== Arabidopsis thaliana At5g27290, Stress regulated protein ==

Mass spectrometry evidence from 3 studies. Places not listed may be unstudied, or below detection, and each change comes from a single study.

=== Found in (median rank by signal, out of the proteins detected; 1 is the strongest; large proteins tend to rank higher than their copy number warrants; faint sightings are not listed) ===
whole plant: rank 2900 of 4600 (1 study)

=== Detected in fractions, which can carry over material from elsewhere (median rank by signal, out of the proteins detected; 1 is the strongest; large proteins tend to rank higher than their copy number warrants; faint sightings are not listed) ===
shoot, thylakoids: rank 89 of 2600 (1 study)

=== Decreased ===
pNHP1 line vs wild type [leaves of 28-day-old Arabidopsis thaliana plants]: 1.8× (n=3)
pNHP2 line vs wild type [leaves of 28-day-old Arabidopsis thaliana plants]: 1.8× (n=3)